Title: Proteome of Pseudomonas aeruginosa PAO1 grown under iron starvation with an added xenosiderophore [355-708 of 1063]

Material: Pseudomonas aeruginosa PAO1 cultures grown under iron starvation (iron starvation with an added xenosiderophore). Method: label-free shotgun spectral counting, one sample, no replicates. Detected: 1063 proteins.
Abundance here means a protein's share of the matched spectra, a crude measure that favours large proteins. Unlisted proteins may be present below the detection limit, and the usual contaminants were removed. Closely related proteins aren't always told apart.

355. DY940_08990, PhoH family protein [A0ABD7K7C9]	650 ppm
356. MFLONPJD_00098, Long-chain-fatty-acid--CoA ligase [A0A2R4KR40]	650 ppm
357. secB, Protein-export protein SecB [A0A5E5R0I0]	650 ppm
358. GNQ48_23030, Probable periplasmic serine endoprotease DegP-like [A0A509JDV3]	650 ppm
359. yabJ_4, Enamine/imine deaminase [A0A071LDI0]	650 ppm
360. cspA_4, Cold shock domain protein CspD [A0A241XT01]	650 ppm
361. mdoG, Glucans biosynthesis protein G [A0A6A9JX75]	650 ppm
362. mexA, MexA family multidrug efflux RND transporter periplasmic adaptor subunit [A0A2V3GTR8]	610 ppm
363. rplT, Large ribosomal subunit protein bL20 [A0A069QEE3]	610 ppm
364. ALP65_100188, endopeptidase La [A0A3M5DGL2]	610 ppm
365. ALP65_02700, OmpW family protein [A0A3M5DDU1]	610 ppm
366. TUEID40_01316, Glutathione peroxidase [A0A5E5QW04]	610 ppm
367. serC, Phosphoserine aminotransferase [A0ABD7K3E7]	610 ppm
368. pip, Proline iminopeptidase [A0A9P1VWP8]	610 ppm
369. macB_1, Pyoverdine export ATP-binding/permease protein PvdT [A0A5E5QSM6]	610 ppm
370. A0A3M5ELG9, Protein translocase subunit SecD	610 ppm
371. msrA, Peptide methionine sulfoxide reductase MsrA [A0A3M5D486]	610 ppm
372. rpsO, Small ribosomal subunit protein uS15 [A0A071L3R7]	610 ppm
373. F7R07_07115, WG repeat-containing protein [A0A643ENH9]	610 ppm
374. mvaU, H-NS histone family protein [A0A069QAN5]	610 ppm
375. dapE, Succinyl-diaminopimelate desuccinylase [A0A3M5D9X7]	610 ppm
376. glyQ, Glycine--tRNA ligase alpha subunit [A0A072ZS90]	610 ppm
377. ALP65_02401, Oxaloacetate decarboxylase subunit alpha [A0A3M5DFK3]	610 ppm
378. GUL26_24150, NADPH:quinone reductase [A0A6B1YLB8]	610 ppm
379. GUL26_24475, TIM44-like domain-containing protein [A0A8B5BLS8]	610 ppm
380. DT376_03340, Glycoprotein [A0A367MFT9]	610 ppm
381. hscA, Chaperone protein HscA homolog [A0A069Q687]	570 ppm
382. DT376_02095, DNA 3'-5' helicase II [A0A367MH91]	570 ppm
383. F7O97_05655, START domain-containing protein [A0A643J0X1]	570 ppm
384. GNQ20_16470, ornithine decarboxylase [A0A6A9K2X9]	570 ppm
385. GUL26_02315, methylmalonate-semialdehyde dehydrogenase (CoA acylating) [A0A6B1Y3Z5]	570 ppm
386. DY940_17070, Transporter substrate-binding domain-containing protein [A0ABD7K1N1]	570 ppm
387. CAZ10_14755, Uncharacterized protein [A0A241XR08]	570 ppm
388. rpmI, Large ribosomal subunit protein bL35 [A0A069QC44]	570 ppm
389. dnaJ, Chaperone protein DnaJ [A0A069Q4D1]	570 ppm
390. yhfP, Acryloyl-CoA reductase [A0A069PZR0]	570 ppm
391. cysK, Cysteine synthase [A0A0N9ZQR9]	570 ppm
392. oprD, Outer membrane protein [F8J2B1]	570 ppm
393. murD, UDP-N-acetylmuramoylalanine--D-glutamate ligase [A0A5E5R0B1]	570 ppm
394. pqsD, 3-oxoacyl-ACP synthase [A0A0C7ACN7]	570 ppm
395. algA_1, Alginate biosynthesis protein AlgA [A0A9P1R1Z2]	570 ppm
396. CAZ10_35275, Efflux pump membrane transporter [A0A241XFN1]	570 ppm
397. IPC1295_10870, Delta-aminolevulinic acid dehydratase [A0A659C2G9]	570 ppm
398. grpE, Protein GrpE [A0A3M5ETE7]	570 ppm
399. ALP65_02422, 3-oxoacyl-[acyl-carrier-protein] reductase [A0A3M5DSL7]	570 ppm
400. gpr_1, Protein tas [A0A9P1R2K9]	530 ppm
401. GUL26_21555, Integration host factor [A0A6B1YA98]	530 ppm
402. sthA, Soluble pyridine nucleotide transhydrogenase [A0A072ZS33]	530 ppm
403. topA_1, DNA topoisomerase 1 [A0A072ZS29]	530 ppm
404. A0A3M5E351, Adenylosuccinate lyase	530 ppm
405. L4V69_17985, Zinc ABC transporter substrate-binding protein [A0AAQ3LXW3]	530 ppm
406. ALP65_01065, DUF541 domain-containing protein [A0A069PYI7]	530 ppm
407. trpE, Anthranilate synthase component 1 [A0A3M5D8P8]	530 ppm
408. GNQ20_22910, Tetratricopeptide repeat protein [A0A6A9K537]	530 ppm
409. asd, Aspartate-semialdehyde dehydrogenase [O87013]	530 ppm
410. oprM, AdeC/adeK/oprM family multidrug efflux complex outer membrane factor [A0A072ZF12]	530 ppm
411. GUL26_07645, AsmA family protein [A0A550LP18]	530 ppm
412. purD, Phosphoribosylamine--glycine ligase [A0ABD7K2K7]	530 ppm
413. glmM, Phosphoglucosamine mutase [A0A3M5EGS4]	530 ppm
414. paaF_2, 2,3-dehydroadipyl-CoA hydratase [A0A069Q781]	530 ppm
415. GNQ20_13795, Extracellular solute-binding protein [A0A6A9K4G2]	530 ppm
416. ppk1, Polyphosphate kinase [A0A077K1E6]	530 ppm
417. lysS, Lysine--tRNA ligase [A0A367MFZ4]	530 ppm
418. GNQ20_16800, Toluene tolerance protein [A0A6A9K659]	490 ppm
419. IPC1295_19640, Lytic murein transglycosylase [A0A7M2ZS18]	490 ppm
420. thlA, Acetyl-CoA C-acyltransferase [A0A072ZN79]	490 ppm
421. exsD, T3SS regulon anti-activator ExsD [A0A0Q3GYK0]	490 ppm
422. rplM, Large ribosomal subunit protein uL13 [A0A367M9N6]	490 ppm
423. DT376_14570, Luciferase-like monooxygenase [A0A367M9P3]	490 ppm
424. GNQ20_25930, S-(hydroxymethyl)glutathione dehydrogenase [A0A6A9K0V4]	490 ppm
425. GNQ48_21665, Putative NAD(P)H nitroreductase [A0A221KV63]	490 ppm
426. tauA, Taurine ABC transporter substrate-binding protein [A0A6B1XYR8]	490 ppm
427. rpmC, Large ribosomal subunit protein uL29 [E2RXT4]	490 ppm
428. fbp_1, Fructose-1,6-bisphosphatase class 1 [A0A072ZJD2]	490 ppm
429. ALP65_100302, Uncharacterized protein [A0A3M5DUP0]	490 ppm
430. argS, Arginine--tRNA ligase [A0A241XWG3]	490 ppm
431. pheS, Phenylalanine--tRNA ligase alpha subunit [A0A071L1L3]	490 ppm
432. GNQ20_17545, DUF853 family protein [A0A6A9K0F1]	490 ppm
433. L4V69_16155, NAD(P)/FAD-dependent oxidoreductase [A0AAQ3QZ82]	490 ppm
434. ppa, Inorganic pyrophosphatase [A0A069QC72]	490 ppm
435. ALP65_04185, TssC1 N-terminal domain-containing protein [A0A3M5DZU4]	490 ppm
436. uspA2, Universal stress protein [A0A073A4S9]	450 ppm
437. ycaC, Hydrolase [A0A072ZYV6]	450 ppm
438. opgH, Glucans biosynthesis glucosyltransferase H [A0A5E5R088]	450 ppm
439. ALP65_100039, Aconitate hydratase B [A0A3M5EQ61]	450 ppm
440. DY940_19715, Probable transcriptional regulatory protein DY940_19715 [A0ABD7K0G0]	450 ppm
441. hisS, Histidine--tRNA ligase [A0A544SJG2]	450 ppm
442. CAZ10_14600, Spermidine/putrescine-binding protein [A0A232BWG0]	450 ppm
443. ALP65_01421, Methyl-accepting chemotaxis protein [A0A3M5D3L3]	450 ppm
444. GNQ48_24800, Carboxymuconolactone decarboxylase family protein [A0A069Q5G6]	450 ppm
445. ALP65_04132, OmpA-like domain-containing protein [A0A3M5DNB7]	450 ppm
446. F7O97_13890, DUF883 domain-containing protein [A0A643J603]	450 ppm
447. DY940_15110, Tetratricopeptide repeat protein [A0ABD7K4B6]	450 ppm
448. glmS_1, Glutamine--fructose-6-phosphate aminotransferase [isomerizing] [A0A5D5A125]	450 ppm
449. trxA_1, Thioredoxin [A0A2V4FSA8]	450 ppm
450. CAZ10_28225, Dihydrolipoyl dehydrogenase [A0A2C9WWR9]	450 ppm
451. CAZ10_14715, Tape measure domain-containing protein [A0A241XRR6]	450 ppm
452. ask, Aspartokinase [A0A069Q5L5]	450 ppm
453. GNQ48_26330, Dihydrolipoamide acetyltransferase component of pyruvate dehydrogenase complex [A0A509JPG2]	450 ppm
454. kdsA, 2-dehydro-3-deoxyphosphooctonate aldolase [A0ABD7K4S7]	450 ppm
455. pmbA, Metalloprotease PmbA [A0A072ZPJ9]	450 ppm
456. dnaK, Chaperone protein DnaK [A0A3M5EWU7]	450 ppm
457. DT376_20220, MFS transporter [A0A080VN97]	450 ppm
458. hisD, Histidinol dehydrogenase [A0A072ZEH5]	450 ppm
459. CCBH4851_00647, Uncharacterized protein [A0A0N9ZQ76]	450 ppm
460. GNQ48_25710, Acetolactate synthase large subunit [A0A509J6D2]	450 ppm
461. F7R07_00505, Uncharacterized protein [A0A643ES02]	450 ppm
462. GUL26_02855, Putative aliphatic sulfonates-binding protein [A0A6B1Y0X7]	450 ppm
463. zipA, Cell division protein ZipA [A0ABD7K5T2]	450 ppm
464. chpA, Chemotaxis protein CheA [O87001]	450 ppm
465. GNQ20_16060, Phosphate acetyltransferase [A0A6A9K1H5]	450 ppm
466. GNQ20_15490, TonB-dependent siderophore receptor [A0A6A9K186]	450 ppm
467. GUL26_26275, TonB-dependent siderophore receptor [A0A549WD59]	450 ppm
468. hpxO_2, FAD-dependent monooxygenase [A0A069QFY9]	450 ppm
469. fbpA, Extracellular solute-binding protein [A0A072ZDH2]	450 ppm
470. CAZ10_14680, Glycoside hydrolase family 19 [A0A241XQS2]	450 ppm
471. lpxA, Acyl-[acyl-carrier-protein]--UDP-N-acetylglucosamine O-acyltransferase [A0A069Q726]	450 ppm
472. ALP65_00601, Serine hydroxymethyltransferase-like domain-containing protein [A0A3M5ESV5]	450 ppm
473. GNQ48_27075, Ancillary SecYEG translocon subunit [A0A071KYD2]	410 ppm
474. CAZ10_12030, DUF2059 domain-containing protein [A0A2V3HAJ5]	410 ppm
475. ybgF, Cell division coordinator CpoB [Q9RNV2]	410 ppm
476. lptA, Lipopolysaccharide export system protein LptA [A0ABD7K0M4]	410 ppm
477. GUL26_20195, protein-tyrosine-phosphatase [A0A6B1YD66]	410 ppm
478. GNQ20_00585, High-affinity zinc uptake system protein ZnuA [A0A6A9JK69]	410 ppm
479. GNQ48_28245, DUF1993 family protein [A0A509JE21]	410 ppm
480. CAZ10_21795, Methyl-accepting chemotaxis protein PctB [A0A241XMQ1]	410 ppm
481. DT376_37505, RNA polymerase-binding protein DksA [A0A367LXT9]	410 ppm
482. gcvH_3, Glycine cleavage system H protein [A0A077T5G5]	410 ppm
483. DY940_06195, Carboxypeptidase regulatory-like domain-containing protein [A0A072ZU62]	410 ppm
484. ALP65_03404, GS catalytic domain-containing protein [A0A3M5EFU7]	410 ppm
485. ALP65_01495, SDR family oxidoreductase [A0A3A8CAY8]	410 ppm
486. cysS, Cysteine--tRNA ligase [A0A367MBV8]	410 ppm
487. amn, AMP nucleosidase [A0A367M5C2]	410 ppm
488. cheW, CheW [O87130]	410 ppm
489. gyrB, DNA gyrase subunit B [Q9S1C7]	410 ppm
490. DY940_00235, L-threonine aldolase [A0ABD7KBZ3]	410 ppm
491. GUL26_15935, HAMP domain-containing protein [A0A6B1YGX1]	410 ppm
492. bamB, Outer membrane protein assembly factor BamB [A0ABD7K5Y4]	410 ppm
493. F7R07_29520, ABC transporter substrate-binding protein [A0A643EC60]	410 ppm
494. ALP65_03074, Neutral zinc metallopeptidase [A0A3M5DPR6]	410 ppm
495. pilF, Type 4 fimbrial biogenesis protein [A0A1S6JV73]	410 ppm
496. fabA, 3-hydroxydecanoyl-[acyl-carrier-protein] dehydratase [A0A072ZI65]	410 ppm
497. F7R07_15580, NADP-dependent oxidoreductase [A0A643EKC1]	410 ppm
498. F7O97_00915, Penicillin-binding protein 1A [A0A643J6X5]	410 ppm
499. tldD, Protease TldD [A0A069Q710]	410 ppm
500. pilY1, Pilus assembly protein PilY [A0A0D6IKZ5]	410 ppm
501. hutC, Histidine utilization repressor [A0A6A9JR04]	410 ppm
502. tar_1, Methyl-accepting chemotaxis protein [A0A072ZG73]	410 ppm
503. prc, Tail-specific protease [A0A9P1VY76]	410 ppm
504. DT376_14885, cysteine desulfurase [A0A367M9B3]	360 ppm
505. CAZ10_32195, Alanine racemase [A0A232BI16]	360 ppm
506. DT376_02225, Methyl-accepting chemotaxis protein [A0A367MGG7]	360 ppm
507. ALP65_100015, endopeptidase La [A0A3M5E3B1]	360 ppm
508. pepP, Xaa-Pro aminopeptidase [A0A509JHN9]	360 ppm
509. GNQ48_13075, Chemotaxis protein CheV [A0A071LCB6]	360 ppm
510. nagZ, Beta-hexosaminidase [A0A0C7D098]	360 ppm
511. murC, UDP-N-acetylmuramate--L-alanine ligase [A0A0F6UHG2]	360 ppm
512. CAZ10_28480, Aconitate hydratase [A0A241XJB0]	360 ppm
513. tylN, O-mycaminosyltylonolide 6-deoxyallosyltransferase [A0A2R4KR57]	360 ppm
514. fabH, Beta-ketoacyl-[acyl-carrier-protein] synthase III [A0A643EN39]	360 ppm
515. PAERUG_P19_London_7_VIM_2_05_10_00514, ATPase family associated with various cellular activities (AAA) [A0A9P1R283]	360 ppm
516. cysB, CysB [O05926]	360 ppm
517. CAZ10_00035, Hcp1 family type VI secretion system effector [A0A241XVU4]	360 ppm
518. alkT, Rubredoxin-NAD(+) reductase [A0A0C7CTQ6]	360 ppm
519. TUEID40_01053, Cytochrome C oxidase, mono-heme subunit/FixO [A0A5E5QXN2]	360 ppm
520. gltX, Glutamate--tRNA ligase [A0A6A9JVL7]	360 ppm
521. GUL26_19870, Uncharacterized protein [A0A6B1YBC6]	360 ppm
522. CAZ10_01235, Pilus assembly protein PilM [A0A241XWH9]	360 ppm
523. murA, UDP-N-acetylglucosamine 1-carboxyvinyltransferase [A0ABD7K268]	360 ppm
524. cbrB, Alginate biosynthesis transcriptional regulatory protein AlgB [G3XCK7]	360 ppm
525. proA, Gamma-glutamyl phosphate reductase [A0ABD7K5T8]	360 ppm
526. L4V69_22500, Glutathione S-transferase family protein [A0AAQ3LM65]	360 ppm
527. rplL, Large ribosomal subunit protein bL12 [A0A069Q7X9]	360 ppm
528. GUL26_15570, Glycerophosphodiester phosphodiesterase [A0A544RU96]	360 ppm
529. ALP65_00712, Quorum-sensing-regulated virulence factor family protein [A0A069Q786]	360 ppm
530. ALP65_01572, Ketoreductase domain-containing protein [A0A3M5DBM3]	360 ppm
531. uvrA_2, UvrABC system protein A [A0A9P1R5R9]	360 ppm
532. pqsC, 2-heptyl-4(1H)-quinolone synthase subunit PqsC [A0AAQ3LH60]	360 ppm
533. rimK_1, Alpha-L-glutamate ligase-like protein [A0A071L4A2]	360 ppm
534. cds1, L-cysteine desulfhydrase Cds1 [A0A509JDC1]	360 ppm
535. ALP65_04514, 50S ribosomal subunit assembly factor BipA [A0A3M5ESX4]	360 ppm
536. ALP65_04367, SpoVR family protein [A0A3M5EA71]	360 ppm
537. GNQ20_08965, Acetolactate synthase [A0A6A9K1H4]	360 ppm
538. prsD_2, Alkaline protease secretion ATP-binding protein AprD [A0A3E1M978]	360 ppm
539. cysN, Multifunctional fusion protein [A0A232ABE4]	360 ppm
540. ALP65_01258, 2-dehydropantoate 2-reductase [A0A0D7MDK2]	360 ppm
541. ydjF, PspA/IM30 family protein [A0A0C7D1T3]	360 ppm
542. uriA, Uric acid oxidase [A0A0B4N4Y1]	360 ppm
543. prfB_2, Peptide chain release factor 2 [A0A072ZPT3]	360 ppm
544. CAZ10_33105, Transcriptional regulator [A0A071L5M7]	360 ppm
545. B3EWN9, Azurin	320 ppm
546. PAERUG_P19_London_7_VIM_2_05_10_02685, RcnB family protein [A0A9P1R4I4]	320 ppm
547. trpA, Tryptophan synthase alpha chain [A0A5E5R3W6]	320 ppm
548. eco, Ecotin [A0A509JGK6]	320 ppm
549. ALP65_04500, Aldehyde dehydrogenase domain-containing protein [A0A3M5EA32]	320 ppm
550. aguA, Agmatine deiminase [A0A3M5E672]	320 ppm
551. accB, Biotin carboxyl carrier protein of acetyl-CoA carboxylase [A0A2U2Y5K6]	320 ppm
552. L4V69_30320, DUF2753 domain-containing protein [A0AAQ3LK89]	320 ppm
553. fbcH, Cytochrome b/c1 [A0A069Q767]	320 ppm
554. ambC, Regulatory protein [A0A1B2ARY5]	320 ppm
555. metZ, O-succinylhomoserine sulfhydrylase [A0A0C6EQX2]	320 ppm
556. gorA, Glutathione-disulfide reductase [A0A073A061]	320 ppm
557. glmU, Bifunctional protein GlmU [A0A072ZFS3]	320 ppm
558. tolC_2, Outer membrane protein TolC [A0A5E5R2I2]	320 ppm
559. CAZ10_33725, Hcp family type VI secretion system effector [A0A069PXC4]	320 ppm
560. GNQ20_15345, Outer membrane porin, OprD family [A0A6A9K5C0]	320 ppm
561. rihB, Pyrimidine-specific ribonucleoside hydrolase RihB [A0A9P1VZB1]	320 ppm
562. GUL26_22150, HlyD family efflux transporter periplasmic adaptor subunit [A0A6B1YBE1]	320 ppm
563. ackA_2, Acetate kinase [A0A072ZNE2]	320 ppm
564. recN, DNA repair protein RecN [A0AAQ3LK77]	320 ppm
565. clpA, ATP-dependent Clp protease ATP-binding subunit ClpA [A0A069QAD0]	320 ppm
566. pyrE, Orotate phosphoribosyltransferase [A0A6B1YDP0]	320 ppm
567. A0A2P1H3N9, IncP-type DNA relaxase TraI	320 ppm
568. mmgC, 3-sulfinopropanoyl-CoA desulfinase [A0A069QB27]	320 ppm
569. pcnB, Poly(A) polymerase I [A0A3M5EVG4]	320 ppm
570. metG, Methionine--tRNA ligase [A0A3M5D7V4]	320 ppm
571. GNQ48_14615, DUF1311 domain-containing protein [A0A071KYB5]	320 ppm
572. CAZ10_29995, Amidotransferase [A0A069PZ10]	320 ppm
573. mcpN, Nitrate chemoreceptor McpN [A0AAQ3LQU9]	320 ppm
574. GNQ20_01530, HAMP domain-containing protein [A0A6A9JKP6]	320 ppm
575. DY940_25630, Heme biosynthesis protein HemY [A0ABD7JWQ6]	320 ppm
576. DY940_29965, 2-oxoisovalerate dehydrogenase subunit beta [A0ABD7JU96]	320 ppm
577. prpB, 2-methylisocitrate lyase [A0AAQ3QZL6]	320 ppm
578. ompQ, Pyoverdine export/recycling transporter outer membrane subunit OmpQ [A0AAQ3LTD0]	320 ppm
579. GNQ20_07300, Chemotaxis protein CheA [A0A6A9JP39]	320 ppm
580. nqrA, Na(+)-translocating NADH-quinone reductase subunit A [A0A643J1V0]	320 ppm
581. astD, N-succinylglutamate 5-semialdehyde dehydrogenase [A0A643IRT0]	320 ppm
582. F7R07_17930, 3-deoxy-7-phosphoheptulonate synthase [A0A643EJB0]	320 ppm
583. GUL26_01185, TonB-dependent copper receptor [A0A5E9LJW5]	320 ppm
584. lptD, LPS-assembly protein LptD [A0A509JLU7]	320 ppm
585. hldE, Bifunctional protein HldE [A0A081HRP2]	320 ppm
586. CAZ10_07865, Sulfurtransferase [A0A072ZL75]	320 ppm
587. CAZ10_16190, NAD(P) transhydrogenase subunit alpha part 1 [A0A069QCQ7]	320 ppm
588. IPC1295_25100, ABC transporter [A0A7M2ZS55]	320 ppm
589. DY940_02860, phosphoenolpyruvate--protein phosphotransferase [A0ABD7K896]	320 ppm
590. CAZ10_26730, DNA alkylation response protein [A0A241XKB9]	320 ppm
591. CAZ10_29280, Amino acid ABC transporter substrate-binding protein [A0A241XJR7]	320 ppm
592. murE, UDP-N-acetylmuramoyl-L-alanyl-D-glutamate--2,6-diaminopimelate ligase [A0A072ZPH5]	280 ppm
593. cyoB, Cytochrome bo(3) ubiquinol oxidase subunit 1 [A0A6B1Y3M5]	280 ppm
594. L4V69_28520, Folate-binding protein YgfZ [A0AAQ3LLM8]	280 ppm
595. PAERUG_P19_London_7_VIM_2_05_10_04161, Bacterial Ig-like domain (Group 2) [A0A9P1R9M9]	280 ppm
596. IPC1295_03450, Dihydrofolate synthase/folylpolyglutamate synthase [A0A7M3A3N3]	280 ppm
597. nadC, nicotinate-nucleotide diphosphorylase (carboxylating) [A0A0F6RV57]	280 ppm
598. CAZ10_33225, DUF1508 domain-containing protein [A0A0C6E8I9]	280 ppm
599. cspA_3, Cold-shock protein CspA [A0A069Q7R5]	280 ppm
600. IPC1295_04770, Methyl-accepting chemotaxis protein [A0A7M3A0D4]	280 ppm
601. ALP65_03719, Insulinase family protein [A0A2V4GAK6]	280 ppm
602. L4V69_05375, Cysteine synthase B [A0A7M3B152]	280 ppm
603. CAZ10_32490, Lipoprotein [A0A2V3EXX7]	280 ppm
604. GUL26_00040, MaoC family dehydratase [A0A6B1Y7F1]	280 ppm
605. L4V69_37675, Probable chromosome-partitioning protein ParB [A0AAQ3R1B1]	280 ppm
606. cgtA, GTPase Obg [A0A6A9KC26]	280 ppm
607. pqsH, 2-heptyl-3-hydroxy-4(1H)-quinolone synthase [A0A072ZPF3]	280 ppm
608. GNQ20_17400, DJ-1/PfpI/YhbO family deglycase/protease [A0A6A9K258]	280 ppm
609. GNQ20_01580, ProQ activator of osmoprotectant transporter prop [A0A6A9JYH0]	280 ppm
610. GNQ48_05570, Multicopper oxidase domain-containing protein [A0A509JJS0]	280 ppm
611. DT376_15945, FAD-binding oxidoreductase [A0A367M8Q7]	280 ppm
612. ALP65_03631, SCP-2 family sterol carrier protein [A0A2V4GHD2]	280 ppm
613. fabG_9, 3-oxoacyl-[acyl-carrier-protein] reductase FabG [A0A0C7CZP3]	280 ppm
614. rpoN, RNA polymerase sigma-54 factor [A0A0C6FAA1]	280 ppm
615. GNQ48_07910, Dihydroorotase [A0A080VPH7]	280 ppm
616. ompR_5, DNA-binding dual transcriptional regulator OmpR [A0A072ZUN0]	280 ppm
617. secF, Protein-export membrane protein SecF [A0A072ZPN0]	280 ppm
618. allS_3, HTH-type transcriptional activator AllS [A0A069Q7A2]	280 ppm
619. CAZ10_16445, CBS domain-containing protein [A0A069QLH1]	280 ppm
620. mliC, Lysozyme inhibitor [A0A071KX07]	280 ppm
621. katA, Catalase [A0A071L4H2]	280 ppm
622. cysE, serine O-acetyltransferase [A0ABD7K4K3]	280 ppm
623. CAZ10_33705, Type VI secretion protein [A0A241XGP2]	280 ppm
624. mgtB, Magnesium-transporting ATPase, P-type 1 [A0A072ZWW3]	280 ppm
625. cheB, Protein-glutamate methylesterase/protein-glutamine glutaminase [A0A077JY15]	280 ppm
626. GUL26_15420, Transglycosylase SLT domain-containing protein [A0A069QJX4]	280 ppm
627. ALP65_02274, Inactive transglutaminase family protein [A0A072ZGQ3]	280 ppm
628. prpC, Citrate synthase [A0A077JPT6]	280 ppm
629. ligA, DNA ligase [A0A0C7CZY4]	280 ppm
630. CAZ10_01150, Poly(3-hydroxyalkanoate) granule-associated protein PhaF [A0A241XWF3]	280 ppm
631. DT376_24870, HU family DNA-binding protein [A0A367M4C8]	280 ppm
632. DT376_15500, endopeptidase La [A0A367M9A6]	280 ppm
633. ALP65_02617, AB hydrolase-1 domain-containing protein [A0A3M5DIN4]	280 ppm
634. ALP65_04069, Chemotaxis protein methyltransferase [A0A3M5DKK3]	280 ppm
635. trpS, Tryptophan--tRNA ligase [A0A3M5E9A8]	280 ppm
636. ALP65_03561, Aminopeptidase [A0A3M5EDF2]	280 ppm
637. ALP65_00004, Uncharacterized protein [A0A3M5ENX9]	280 ppm
638. aroB, 3-dehydroquinate synthase [A0A3M5EVT4]	280 ppm
639. mmsB_2, 3-hydroxyisobutyrate dehydrogenase [A0A9P1VYU0]	280 ppm
640. bamD, Outer membrane protein assembly factor BamD [A0ABD7JTE9]	280 ppm
641. DY940_26560, NAD(P)H-quinone oxidoreductase [A0ABD7JXS0]	280 ppm
642. purH, Bifunctional purine biosynthesis protein PurH [A0A3M5D5P7]	280 ppm
643. ALP65_01415, Acyl-CoA thioesterase II [A0A069QCD8]	280 ppm
644. CAZ10_24370, Renalase [A0A231ICJ2]	280 ppm
645. PAERUG_P19_London_7_VIM_2_05_10_03367, DUF2138 domain-containing protein [A0A9P1R4G8]	280 ppm
646. GUL26_26250, Amidase [A0A6B1YCU8]	280 ppm
647. fabI, Enoyl-[acyl-carrier-protein] reductase [A0A5E5QU99]	280 ppm
648. speA, Biosynthetic arginine decarboxylase [A0A3M5EVD4]	280 ppm
649. ALP65_03357, N-succinylarginine dihydrolase [A0A3M5EMF2]	280 ppm
650. hisZ, ATP phosphoribosyltransferase regulatory subunit [A0A3M5DHY8]	280 ppm
651. trpC, Indole-3-glycerol phosphate synthase [A0A3M5DNR6]	240 ppm
652. CAZ10_21350, Nucleotide-binding protein CAZ10_21350 [A0A0F7QXS4]	240 ppm
653. GNQ48_04470, Membrane integrity-associated transporter subunit PqiC [A0A071KVR9]	240 ppm
654. DT376_26895, Arginine N-succinyltransferase [A0A367M3A8]	240 ppm
655. CAZ10_29660, Fis family transcriptional regulator [A0A0C6EY96]	240 ppm
656. coaBC, Coenzyme A biosynthesis bifunctional protein CoaBC [A0AAQ3LLC1]	240 ppm
657. DY940_11885, Fucose-binding lectin [A0ABD7K3V1]	240 ppm
658. CAZ10_34400, MbtH family NRPS accessory protein [A0A2V4GPS0]	240 ppm
659. DT376_25895, Uncharacterized protein [A0A367M3S6]	240 ppm
660. F7R07_15320, 2-oxoisovalerate dehydrogenase subunit alpha [A0A643EK71]	240 ppm
661. mmgC_2, 3-methylmercaptopropionyl-CoA dehydrogenase [A0A9P1VUV0]	240 ppm
662. prpL, Protease IV [Q1WEI6]	240 ppm
663. rpiA, Ribose-5-phosphate isomerase A [A0A069Q9L6]	240 ppm
664. mpl, UDP-N-acetylmuramate--L-alanyl-gamma-D-glutamyl-meso-2,6-diaminoheptandioate ligase [A0A7M2ZYD7]	240 ppm
665. ALP65_02402, Biotin carboxylase [A0A3M5DE58]	240 ppm
666. L4V69_30945, NAD(P)/FAD-dependent oxidoreductase [A0AAQ3LKG2]	240 ppm
667. uspE_2, Universal stress protein E [A0A9P1R1R1]	240 ppm
668. ftsA, Cell division protein FtsA [A0A071L3J7]	240 ppm
669. hisA, 1-(5-phosphoribosyl)-5-[(5-phosphoribosylamino)methylideneamino] imidazole-4-carboxamide isomerase [A0A6A9JRC1]	240 ppm
670. ALP65_02278, 4-hydroxy-4-methyl-2-oxoglutarate aldolase [A0A3M5DL58]	240 ppm
671. GNQ48_18685, DUF2066 domain-containing protein [A0A233T9Y4]	240 ppm
672. CAZ10_30975, Peptidase inhibitor I78 family protein [A0A232DPX9]	240 ppm
673. ALP65_03287, DUF4426 domain-containing protein [A0A0C7D3M2]	240 ppm
674. can, Carbonic anhydrase [A0A072ZBL6]	240 ppm
675. gmhA, Phosphoheptose isomerase [A0A069PYS0]	240 ppm
676. DY940_26705, Peptidyl-prolyl cis-trans isomerase [A0ABD7JWA0]	240 ppm
677. DY940_19600, DUF3108 domain-containing protein [A0ABD7K145]	240 ppm
678. rfbC, dTDP-4-dehydrorhamnose 3,5-epimerase [A0A0C7D6E3]	240 ppm
679. L4V69_09430, Copper chaperone PCu(A)C [A0AAQ3LP63]	240 ppm
680. yiaD_2, DUF4398 domain-containing protein [A0A069QKD3]	240 ppm
681. GNQ20_03370, HAMP domain-containing protein [A0A6A9JNQ0]	240 ppm
682. sppA, Signal peptide peptidase SppA [A0A9P1R6K1]	240 ppm
683. cmk, Cytidylate kinase [A0A071L480]	240 ppm
684. potA, Spermidine/putrescine import ATP-binding protein PotA [A0A071LFZ0]	240 ppm
685. yfgC_1, M48 family metalloprotease [A0A0C7CSY5]	240 ppm
686. rapA_1, RNA polymerase-associated protein RapA [A0A0D6GTS9]	240 ppm
687. CAZ10_19290, Glutamine amidotransferase [A0A1Y0GNJ5]	240 ppm
688. ihfA, Integration host factor subunit alpha [A0A2V3G413]	240 ppm
689. ALP65_04480, Pyridoxamine 5'-phosphate oxidase [A0A3M5EQT7]	240 ppm
690. tssM, Type VI secretion system membrane subunit TssM [A0A643ET77]	240 ppm
691. GNQ20_13820, Glutamine synthetase [A0A6A9K7C4]	240 ppm
692. IPC1295_15690, Heme iron utilization protein [A0A7M2ZV77]	240 ppm
693. murF, UDP-N-acetylmuramoyl-tripeptide--D-alanyl-D-alanine ligase [A0A8G6H4H9]	240 ppm
694. coaD, Phosphopantetheine adenylyltransferase [A0A9P1R264]	240 ppm
695. L4V69_05225, Pitrilysin family protein [A0AAQ3R1P4]	240 ppm
696. rlmKL, Ribosomal RNA large subunit methyltransferase K/L [A0AAQ3R399]	240 ppm
697. map, Methionine aminopeptidase [A0ABD7K5A5]	240 ppm
698. DY940_09975, Thiol:disulfide interchange protein [A0ABD7K5Z3]	240 ppm
699. DY940_04050, UPF0229 protein DY940_04050 [A0ABD7K9N3]	240 ppm
700. crc, Catabolite repression control protein [Q51380]	240 ppm
701. DY940_17250, Type 4a pilus biogenesis protein PilO [A0ABD7K1S1]	240 ppm
702. ydiI, Esterase [A0A069Q057]	240 ppm
703. L4V69_34475, AAA family ATPase [A0AAQ3R2A5]	240 ppm
704. lepB_1, Signal peptidase I [A0A071L1X0]	240 ppm
705. CAZ10_05210, Uncharacterized protein [A0A231K8J0]	240 ppm
706. ccoP, Cbb3-type cytochrome c oxidase subunit [A0A7M3A0J1]	240 ppm
707. GNQ20_23560, Sensory/regulatory protein RpfC [A0A6A9JXQ3]	240 ppm
708. F7R07_13470, Putative aliphatic sulfonates-binding protein [A0A643EK60]	240 ppm